# Affinity-purified versus crude mitochondria from Arabidopsis thaliana flower buds

Flower buds were taken from Arabidopsis thaliana plants that constitutively express the IMTACT construct, which tags mitochondria so that intact organelles can be captured by affinity purification. Proteins from the affinity-purified mitochondria were compared with those from the crude mitochondrial fraction of the same tissue. The comparison shows which proteins are enriched by the purification step, and so which are most likely true mitochondrial residents.

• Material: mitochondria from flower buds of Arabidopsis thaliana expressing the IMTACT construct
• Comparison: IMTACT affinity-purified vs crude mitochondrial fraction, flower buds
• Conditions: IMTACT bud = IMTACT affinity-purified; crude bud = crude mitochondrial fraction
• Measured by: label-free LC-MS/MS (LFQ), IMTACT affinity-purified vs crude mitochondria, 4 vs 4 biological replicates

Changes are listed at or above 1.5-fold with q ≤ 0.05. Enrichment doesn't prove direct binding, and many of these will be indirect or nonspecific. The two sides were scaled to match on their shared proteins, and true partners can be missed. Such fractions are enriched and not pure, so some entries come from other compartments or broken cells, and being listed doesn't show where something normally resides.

Of 925 proteins tested, 181 were enriched.

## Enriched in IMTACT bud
gene	accession	name	fold_change	replicates_agreeing
ABC1	Q9SBB2	Protein ABC transporter 1, mitochondrial	6.9x	4/4
MORF5	Q9C7Y2	Multiple organellar RNA editing factor 5, chloroplastic/mitochondrial	5.1x	4/4
FTSH4	O80983	ATP-dependent zinc metalloprotease FTSH 4, mitochondrial	4.7x	4/4
ND5	P29388	NADH-ubiquinone oxidoreductase chain 5	4.6x	4/4
CBSCBSPB3	Q9LF97	CBS domain-containing protein CBSCBSPB3	4.3x	4/4
ND1	P92558	NADH-ubiquinone oxidoreductase chain 1	4.2x	4/4
ND2	O05000	NADH-ubiquinone oxidoreductase chain 2	4.2x	4/4
At5g52840	Q9FLX7	Probable NADH dehydrogenase [ubiquinone] 1 alpha subcomplex subunit 5, mitochondrial	3.7x	4/4
OVA5	Q9LJE2	Lysine--tRNA ligase, chloroplastic/mitochondrial	3.6x	4/4
AGT3	Q94AL9	Alanine--glyoxylate aminotransferase 2 homolog 2, mitochondrial	3.6x	4/4
DGS1	Q8GUK1	Protein DGS1, mitochondrial	3.6x	4/4
ATP4	Q04613	ATP synthase protein MI25	3.4x	4/4
RPS3	Q95749	Small ribosomal subunit protein uS3m	3.4x	4/4
CPN10	P34893	10 kDa chaperonin, mitochondrial	3.4x	4/4
At1g22800	O80543	Putative methyltransferase At1g22800, mitochondrial	3.4x	4/4
At2g30720	AT2G30720	Thioesterase/thiol ester dehydrase-isomerase superfamily protein	3.4x	4/4
At5g10730	AT5G10730	NAD(P)-binding Rossmann-fold superfamily protein	3.3x	4/4
FTSH10	Q8VZI8	ATP-dependent zinc metalloprotease FTSH 10, mitochondrial	3.3x	4/4
PDK	Q9SBJ1	[Pyruvate dehydrogenase (acetyl-transferring)] kinase, mitochondrial	3.1x	4/4
NDB1	Q1JPL4	External alternative NAD(P)H-ubiquinone oxidoreductase B1, mitochondrial	3.1x	4/4
At1g32780	A1L4Y2	Alcohol dehydrogenase-like 3	3.1x	4/4
ABCB25	Q9LVM1	ABC transporter B family member 25, mitochondrial	3x	4/4
GAMMACAL1	Q9FMV1	Gamma carbonic anhydrase-like 1, mitochondrial	2.9x	4/4
GLX2-4	Q8LDW8	Probable hydroxyacylglutathione hydrolase 2, chloroplastic	2.9x	4/4
AT2G16460	AT2G16460	coiled-coil 90B-like protein (DUF1640)	2.9x	4/4
ALDH2B4	Q9SU63	Aldehyde dehydrogenase family 2 member B4, mitochondrial	2.9x	4/4
LON1	P93655	Lon protease homolog 1, mitochondrial	2.9x	4/4
NIFU4	Q9LIG6	NifU-like protein 4, mitochondrial	2.9x	4/4
At5g13450	Q96251	ATP synthase subunit O, mitochondrial	2.9x	4/4
APC1	Q9FLS8	Calcium-dependent mitochondrial ATP-magnesium/phosphate carrier protein 1	2.8x	4/4
IMP1B	Q84VZ6	Mitochondrial ATP-independent inner membrane protease subunit 2	2.8x	4/4
ALDH5F1	Q9SAK4	Succinate-semialdehyde dehydrogenase, mitochondrial	2.8x	4/4
PMD1	Q9LXR8	Peroxisomal and mitochondrial division factor 1	2.8x	4/4
GLDH	Q9SU56	L-galactono-1,4-lactone dehydrogenase, mitochondrial	2.8x	4/4
ALDH2B7	Q8S528	Aldehyde dehydrogenase family 2 member B7, mitochondrial	2.7x	4/4
At3g02650	P0C896	Small ribosomal subunit protein mS80 (rPPR6)	2.7x	4/4
ATPC	Q96250	ATP synthase subunit gamma, mitochondrial	2.7x	4/4
At1g23100	AT1G23100	GroES-like family protein	2.7x	4/4
AGT2	Q940M2	Alanine--glyoxylate aminotransferase 2 homolog 1, mitochondrial	2.6x	4/4
TIM44-2	Q5XF06	Mitochondrial import inner membrane translocase subunit TIM44-2	2.6x	4/4
EDD1	Q8L785	Glycine--tRNA ligase, chloroplastic/mitochondrial 2	2.6x	4/4
COX6B-1	Q9S7L9	Cytochrome c oxidase subunit 6b-1	2.6x	4/4
PUMP1	O81845	Mitochondrial uncoupling protein 1	2.6x	4/4
PMD2	Q9SHJ6	Peroxisomal and mitochondrial division factor 2	2.6x	4/4
At3g58140	Q94K73	Phenylalanine--tRNA ligase, chloroplastic/mitochondrial	2.5x	4/4
CLPX1	Q9FK07	CLP protease regulatory subunit CLPX1, mitochondrial	2.5x	4/4
AT3G62810	AT3G62810	complex 1 family protein / LVR family protein	2.5x	3/3
NDB2	Q94BV7	External alternative NAD(P)H-ubiquinone oxidoreductase B2, mitochondrial	2.5x	4/4
At3g15090	AT3G15090	GroES-like zinc-binding alcohol dehydrogenase family protein	2.5x	4/4
EFTS	Q5XF75	Elongation factor Ts, mitochondrial	2.5x	4/4
At1g21400	Q9LPL5	2-oxoisovalerate dehydrogenase subunit alpha 1, mitochondrial	2.5x	4/4
ALAAT2	Q9LDV4	Alanine aminotransferase 2, mitochondrial	2.4x	4/4
At2g35010	O64764	Thioredoxin O1, mitochondrial	2.4x	4/4
AT4G16450.2	AT4G16450.2	NADH-ubiquinone oxidoreductase	2.4x	4/4
AT5G51220	AT5G51220	ubiquinol-cytochrome C chaperone family protein	2.4x	4/4
PDH2	Q38799	Pyruvate dehydrogenase E1 component subunit beta-1, mitochondrial	2.4x	4/4
At1g60770	O22714	Large ribosomal subunit protein mL101 (rPPR4)	2.4x	4/4
At4g27585	AT4G27585	SPFH/Band 7/PHB domain-containing membrane-associated protein family	2.4x	4/4
EMB1796	Q9M3A8	Pentatricopeptide repeat-containing protein At3g49240, mitochondrial	2.4x	4/4
SDP6	Q9SS48	Glycerol-3-phosphate dehydrogenase SDP6, mitochondrial	2.4x	4/4
At4g17650	AT4G17650	Polyketide cyclase / dehydrase and lipid transport protein	2.3x	4/4
At5g14590	Q8LPJ5	Isocitrate dehydrogenase [NADP], chloroplastic/mitochondrial	2.3x	4/4
CYC1-1	Q9LK29	Cytochrome c1 1, heme protein, mitochondrial	2.3x	4/4
ALDH12A1	Q8VZC3	Delta-1-pyrroline-5-carboxylate dehydrogenase 12A1, mitochondrial	2.3x	4/4
ADK1	O82514	Adenylate kinase 4	2.3x	4/4
PYRD	P32746	Dihydroorotate dehydrogenase (quinone), mitochondrial	2.3x	4/4
POP2	Q94CE5	Gamma-aminobutyrate transaminase POP2, mitochondrial	2.3x	4/4
GDH1	Q43314	Glutamate dehydrogenase 1	2.3x	4/4
At1g26460	Q9FZD1	Pentatricopeptide repeat-containing protein At1g26460, mitochondrial	2.3x	4/4
At4g32260	AT4G32260	ATPase%2C F0 complex%2C subunit B/B%2C bacterial/chloroplast	2.3x	4/4
At3g12260	Q9LHI0	NADH dehydrogenase [ubiquinone] 1 alpha subcomplex subunit 6	2.3x	4/4
MEFG2	F4IW10	Elongation factor G-2, mitochondrial	2.3x	4/4
GLDP2	O80988	Glycine dehydrogenase (decarboxylating) 2, mitochondrial	2.3x	4/4
TMN12	F4JRE0	Transmembrane 9 superfamily member 12	2.3x	4/4
At2g20360	Q9SK66	NADH dehydrogenase [ubiquinone] 1 alpha subcomplex subunit 9, mitochondrial	2.3x	4/4
At3g52300	Q9FT52	ATP synthase subunit d, mitochondrial	2.3x	4/4
GLDP1	Q94B78	Glycine dehydrogenase (decarboxylating) 1, mitochondrial	2.3x	4/4
IDH6	Q8LG77	Isocitrate dehydrogenase [NAD] catalytic subunit 6, mitochondrial	2.3x	4/4
GDH2	Q38946	Glutamate dehydrogenase 2	2.3x	4/4
PNM1	Q9FME4	Small ribosomal subunit protein mL104 (rPPR9)	2.2x	4/4
GDH3	Q9LQL0	Glycine cleavage system H protein 3, mitochondrial	2.2x	4/4
UCR1-1/UCR1-2	Q94JS0	Cytochrome b-c1 complex subunit Rieske-1, mitochondrial	2.2x	4/4
AT3G47630	AT3G47630	translocator assembly/maintenance protein	2.2x	4/4
CLPB4	Q8VYJ7	Chaperone protein ClpB4, mitochondrial	2.2x	4/4
MIRO1	Q8RXF8	Mitochondrial Rho GTPase 1	2.2x	4/4
MPPalpha2	O04308	Probable mitochondrial-processing peptidase subunit alpha-2, chloroplastic/mitochondrial	2.2x	4/4
GATA	Q9LI77	Glutamyl-tRNA(Gln) amidotransferase subunit A, chloroplastic/mitochondrial	2.2x	4/4
At4g35850	Q8VYR5	Pentatricopeptide repeat-containing protein At4g35850, mitochondrial	2.2x	4/4
At5g39410	Q8LGI2	Probable mitochondrial saccharopine dehydrogenase-like oxidoreductase At5g39410	2.2x	4/4
FDH1	Q9S7E4	Formate dehydrogenase, chloroplastic/mitochondrial	2.2x	4/4
AOC4	Q93ZC5	Allene oxide cyclase 4, chloroplastic	2.2x	4/4
KDSB	Q9C920	3-deoxy-manno-octulosonate cytidylyltransferase, mitochondrial	2.2x	4/4
GLY3	Q9C8L4	Persulfide dioxygenase ETHE1 homolog, mitochondrial	2.1x	4/4
At5g15980	Q8LPF1	Small ribosomal subunit protein mS81 (rPPR8)	2.1x	4/4
PREP1	Q9LJL3	Presequence protease 1, chloroplastic/mitochondrial	2.1x	4/4
NAD7	P93306	NADH dehydrogenase [ubiquinone] iron-sulfur protein 2	2.1x	4/4
ADK2	Q9FK35	Adenylate kinase 3	2.1x	4/4
AT3G59820.4	AT3G59820.4	LETM1-like protein	2.1x	4/4
At5g08530	Q9FNN5	NADH dehydrogenase [ubiquinone] flavoprotein 1, mitochondrial	2.1x	4/4
GAMMACA2	Q9C6B3	Gamma carbonic anhydrase 2, mitochondrial	2.1x	4/4
DELTA-OAT	Q9FNK4	Ornithine aminotransferase, mitochondrial	2.1x	4/4
ETFB	Q9LSW8	Electron transfer flavoprotein subunit beta, mitochondrial	2.1x	4/4
At4g32605	AT4G32605	Mitochondrial glycoprotein family protein	2.1x	4/4
NAD-ME2	Q8L7K9	NAD-dependent malic enzyme 2, mitochondrial	2.1x	4/4
SPS3	Q5HZ00	Solanesyl diphosphate synthase 3, chloroplastic/mitochondrial	2.1x	4/4
COX5B-1	Q9LW15	Cytochrome c oxidase subunit 5b-1, mitochondrial	2.1x	4/4
FUM1	P93033	Fumarate hydratase 1, mitochondrial	2.1x	4/4
At2g42710	AT2G42710	Ribosomal protein L1p/L10e family	2.1x	4/4
MPPalpha1	Q9ZU25	Probable mitochondrial-processing peptidase subunit alpha-1, mitochondrial	2.1x	4/4
IDH5	Q945K7	Isocitrate dehydrogenase [NAD] catalytic subunit 5, mitochondrial	2.1x	4/4
At5g08300	P68209	Succinate--CoA ligase [ADP-forming] subunit alpha-1, mitochondrial	2.1x	4/4
SDH1-1	O82663	Succinate dehydrogenase [ubiquinone] flavoprotein subunit 1, mitochondrial	2x	4/4
At1g51650	Q96253	ATP synthase subunit epsilon, mitochondrial	2x	4/4
ADNT1	O04619	Mitochondrial adenine nucleotide transporter ADNT1	2x	4/4
HSP70-10	Q9LDZ0	Heat shock 70 kDa protein 10, mitochondrial	2x	4/4
CYSC1	Q9S757	Bifunctional L-3-cyanoalanine synthase/cysteine synthase C1, mitochondrial	2x	4/4
At3g13930	Q8RWN9	Dihydrolipoyllysine-residue acetyltransferase component 2 of pyruvate dehydrogenase complex, mitochondrial	2x	4/4
AT3G45740	AT3G45740	hydrolase family protein / HAD-superfamily protein	2x	4/4
AT1G14620	AT1G14620	decoy	2x	4/4
HSP70-9	Q8GUM2	Heat shock 70 kDa protein 9, mitochondrial	2x	4/4
CPN60	P29197	Chaperonin CPN60, mitochondrial	2x	4/4
At2g35790	AT2G35790	transmembrane protein	2x	4/4
AT1G24340.1	AT1G24340.1	FAD/NAD(P)-binding oxidoreductase family protein	2x	4/4
ARGAH2	Q9ZPF5	Arginase 2, chloroplastic/mitochondrial	2x	4/4
TUFA	Q9ZT91	Elongation factor Tu, mitochondrial	1.9x	4/4
AT4G23620	AT4G23620	Ribosomal protein L25/Gln-tRNA synthetase%2C anti-codon-binding domain-containing protein	1.9x	4/4
OVA6	Q9FYR6	Proline--tRNA ligase, chloroplastic/mitochondrial	1.9x	4/4
IAR4	Q8H1Y0	Pyruvate dehydrogenase E1 component subunit alpha-2, mitochondrial	1.9x	4/4
At1g64880	AT1G64880	Ribosomal protein S5 family protein	1.9x	4/4
MPPbeta	Q42290	Probable mitochondrial-processing peptidase subunit beta, mitochondrial	1.9x	4/4
BOU	Q93XM7	Mitochondrial carnitine/acylcarnitine carrier-like protein	1.9x	4/4
FAHD1	Q93ZE5	Oxaloacetate tautomerase FAHD1, mitochondrial	1.9x	4/4
AT5G63620.1	AT5G63620.1	GroES-like zinc-binding alcohol dehydrogenase family protein	1.9x	4/4
ARGAH1	P46637	Arginase 1, mitochondrial	1.9x	4/4
At3g13860	Q93ZM7	Chaperonin CPN60-like 2, mitochondrial	1.9x	4/4
AT5G59613.2	AT5G59613.2	ATP synthase	1.8x	4/4
AT4G05400	AT4G05400	copper ion binding protein	1.8x	4/4
At2g37230	Q9ZUU3	Large ribosomal subunit protein mL102 (rPPR5)	1.8x	4/4
LTA3	Q0WQF7	Dihydrolipoyllysine-residue acetyltransferase component 1 of pyruvate dehydrogenase complex, mitochondrial	1.8x	4/4
At4g31810	Q8RXN4	Small ribosomal subunit protein mS47	1.8x	4/4
PRXIIF	Q9M7T0	Peroxiredoxin-2F, mitochondrial	1.8x	4/4
LPD2	Q9M5K2	Dihydrolipoyl dehydrogenase 2, mitochondrial	1.8x	4/4
At2g20420	O82662	Succinate--CoA ligase [ADP-forming] subunit beta, mitochondrial	1.8x	4/4
NIFU5	Q9C8J2	NifU-like protein 5, mitochondrial	1.8x	4/4
At1g53240	Q9ZP06	Malate dehydrogenase 1, mitochondrial	1.8x	4/4
At5g47030	Q96252	ATP synthase subunit delta', mitochondrial	1.8x	4/4
At1g79010	Q42599	NADH dehydrogenase [ubiquinone] iron-sulfur protein 8-A, mitochondrial	1.8x	4/4
AT2G43780	AT2G43780	cytochrome oxidase assembly protein	1.8x	3/3
OASC	Q43725	Cysteine synthase, mitochondrial	1.7x	4/4
At3g13160	Q9LK57	Small ribosomal subunit protein mS79 (rPPR3b)	1.7x	4/4
TMN3	Q9ZPS7	Transmembrane 9 superfamily member 3	1.7x	4/4
Mge2	Q8LB47	GrpE protein homolog 2, mitochondrial	1.7x	4/4
HXK1	Q42525	Hexokinase-1	1.7x	4/4
At2g33210	Q8L7B5	Chaperonin CPN60-like 1, mitochondrial	1.7x	4/4
CYP19-3	Q38867	Peptidyl-prolyl cis-trans isomerase CYP19-3	1.7x	4/4
COX2	P93285	Cytochrome c oxidase subunit 2	1.7x	4/4
LPD1	Q9M5K3	Dihydrolipoyl dehydrogenase 1, mitochondrial	1.7x	4/4
At4g12130	Q8L733	Putative transferase At4g12130, mitochondrial	1.7x	4/4
STR1	O64530	Thiosulfate/3-mercaptopyruvate sulfurtransferase 1, mitochondrial	1.7x	4/4
At4g02580	O22769	NADH dehydrogenase [ubiquinone] flavoprotein 2, mitochondrial	1.7x	4/4
ATPA	P92549	ATP synthase subunit alpha, mitochondrial	1.7x	4/4
KPHMT2	Q9M315	3-methyl-2-oxobutanoate hydroxymethyltransferase 2, mitochondrial	1.6x	4/4
DTC	Q9C5M0	Mitochondrial dicarboxylate/tricarboxylate transporter DTC	1.5x	4/4
CAT1	Q96528	Catalase-1	1.5x	4/4

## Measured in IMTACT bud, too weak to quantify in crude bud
id	accession	name	replicates_detected
At4g20150	AT4G20150	excitatory amino acid transporter	4/4
AT5G15910	AT5G15910	NAD(P)-binding Rossmann-fold superfamily protein	4/4
AT1G65540.3	AT1G65540.3	LETM1-like protein	4/4
AT5G09770	AT5G09770	Ribosomal protein L17 family protein	4/4
RPS13	Q9CA19	Small ribosomal subunit protein uS13m	4/4
At5g53070	AT5G53070	Ribosomal protein L9/RNase H1	4/4
AT1G55160	AT1G55160	WAS/WASL-interacting family protein	4/4
GCD1	Q9LVA9	Small ribosomal subunit protein mS75	4/4
RPS15AE	Q9M0E0	Small ribosomal subunit protein uS8my	4/4
TIM23-2	Q38820	Mitochondrial import inner membrane translocase subunit TIM23-2	4/4
At5g02130	AT5G02130	Tetratricopeptide repeat (TPR)-like superfamily protein	4/4
AT3G60150	AT3G60150	NADH dehydrogenase ubiquinone 1 alpha subcomplex assembly factor-like protein (DUF498/DUF598)	4/4
PUMP5	Q9SJY5	Mitochondrial uncoupling protein 5	4/4
RBG6	Q9FZ84	Small ribosomal subunit protein mS86	4/4
At5g09450	Q94B59	Pentatricopeptide repeat-containing protein At5g09450, mitochondrial	4/4
OTU4	Q8LBZ4	OVARIAN TUMOR DOMAIN-containing deubiquitinating enzyme 4	4/4
SPP	O81062	Signal peptide peptidase	4/4

The proteins enriched by affinity purification are overwhelmingly mitochondrial. They include the mitochondrially encoded complex I subunits ND1, ND2 and ND5, the inner-membrane proteases FTSH4 and FTSH10 together with LON1 and CLPX1, and several mitoribosomal proteins that were detected only after purification. Proteins depleted by purification, such as cytosolic and ribosomal contaminants, fall on the other side of the comparison and are not listed.